CELE_Y92H12A.5 (tRNA (32-2'-O)-methyltransferase regulator THADA) in Caenorhabditis elegans

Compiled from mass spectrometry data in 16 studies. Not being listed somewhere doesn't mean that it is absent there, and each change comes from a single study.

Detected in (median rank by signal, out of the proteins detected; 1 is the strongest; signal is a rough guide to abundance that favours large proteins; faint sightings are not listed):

young adult: rank 1800 of 5200 (2 studies, 1600 to 2000)
larva: rank 1600 of 3300 (1 study)
whole animal: rank 1900 of 5000 (3 studies, 1500 to 2400)
whole body: rank 2600 of 5100 (3 studies, 2400 to 3400)
whole organism: rank 2900 of 4800 (4 studies, 2300 to 3600)

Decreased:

single whole adult Caenorhabditis elegans worms | adult day 10 vs adult day 5 | 1.9× (n=10)
whole L1 larvae of Caenorhabditis elegans (wild type N2) | UV-B (60 mJ/cm2, 6 h) vs mock treatment | 1.7× (n=5)
whole L1 larvae of Caenorhabditis elegans lin-52(n771) mutants | UV-B (60 mJ/cm2, 6 h) vs mock treatment | 1.8× (n=5)

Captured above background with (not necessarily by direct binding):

streptavidin pull-downs from Caenorhabditis elegans worms | UFD-3 TurboID pull-down vs no TurboID control | 4.3× (n=3)
antiserum co-immunoprecipitations from lysate of mixed-stage Caenorhabditis elegans worms | Sip1 pull-down vs pre-immune serum control, at 20 °C | 4.6× (n=3)
antiserum co-immunoprecipitations from lysate of mixed-stage Caenorhabditis elegans worms | Hsp16.2 pull-down vs pre-immune serum control, at 20 °C | 5.5× (n=3)